## Elongation factor 4 (lepA) in Pseudomonas aeruginosa

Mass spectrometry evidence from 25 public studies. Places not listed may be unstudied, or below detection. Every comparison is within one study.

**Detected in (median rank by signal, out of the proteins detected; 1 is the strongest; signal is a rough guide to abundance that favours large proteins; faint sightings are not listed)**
- cultured cells (Pseudomonas aeruginosa with Pseudomonas phage phiKZ)	#280 of 3000 (2 studies, 200 to 350)
- intracellular in epithelial cells (Pseudomonas aeruginosa with Homo sapiens)	#600 of 4200 (1 study)
- cultured cells	#700 of 2600 (20 studies, middle half 300 to 930)
- cultured cells (Pseudomonas aeruginosa with Pseudomonas phage WCHPA-P1)	#1500 of 3400 (1 study)

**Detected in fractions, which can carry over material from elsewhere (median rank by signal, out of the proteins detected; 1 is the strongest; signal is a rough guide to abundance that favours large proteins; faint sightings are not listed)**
- cultured cells, polyphosphate granule-enriched pellet	#120 of 720 (1 study)
- cultured cells, extracellular vesicles	#330 of 1800 (1 study)
- cultured cells, soluble fraction	#550 of 2200 (1 study)

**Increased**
- Pseudomonas aeruginosa cultured in LB medium to early stationary phase | oxaborole-resistant mutant 10 vs wild type | 1.6× (n=4)
- Pseudomonas aeruginosa UCBPP-PA14 cells in MOPS minimal medium | nutrient-replete growth vs 48 h nitrogen starvation | 2.6× (n=4)

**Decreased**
- Pseudomonas aeruginosa PA14 liquid cultures | 6 h vs 1 h of growth | 1.5× (n=4)
- Pseudomonas aeruginosa PA14 liquid cultures | 10 h vs 1 h of growth | 1.9× (n=4)